Helicobacter pylori nspC – Carboxynorspermidine/carboxyspermidine decarboxylase

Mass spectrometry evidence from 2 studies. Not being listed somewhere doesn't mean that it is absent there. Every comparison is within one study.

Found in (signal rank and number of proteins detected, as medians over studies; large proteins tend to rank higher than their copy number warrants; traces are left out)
- cultured cells  #660 of 1900 (2 studies, 510 to 820)

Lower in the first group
- trypsin shaving vs no trypsin, 10 min, unfixed cells, in shaving supernatant of live Helicobacter pylori strain J99 cells: 1.7× (n=4)
- trypsin shaving vs no trypsin, 20 min, unfixed cells, in shaving supernatant of live Helicobacter pylori strain J99 cells: 1.9× (n=4)
- trypsin shaving vs no trypsin, 30 min, unfixed cells, in shaving supernatant of live Helicobacter pylori strain J99 cells: 1.9× (n=4)